**SMG8 SMG8 nonsense mediated mRNA decay factor, Chlorocebus sabaeus [A0A0D9R0M3]**

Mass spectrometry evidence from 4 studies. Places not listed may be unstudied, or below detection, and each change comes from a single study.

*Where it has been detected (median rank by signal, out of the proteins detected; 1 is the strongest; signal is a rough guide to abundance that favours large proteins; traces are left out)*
  Vero E6 cells: no. 3200 of 6100 (1 study)
  COS-7 cells: no. 3600 of 7900 (1 study)
  Vero E6 cells (Chlorocebus sabaeus with Severe acute respiratory syndrome coronavirus 2): no. 2800 of 4400 (3 studies, 2800 to 3100)